Title: Neurospora crassa ATPase family AAA domain-containing protein 1 (NCU07988)

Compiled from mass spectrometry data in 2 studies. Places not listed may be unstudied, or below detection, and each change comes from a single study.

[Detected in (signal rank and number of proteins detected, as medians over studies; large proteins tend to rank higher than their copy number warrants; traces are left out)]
mycelium  #2100 of 3600 (1 study)
conidia  #2200 of 3600 (1 study)
cultured cells  #2400 of 3600 (1 study)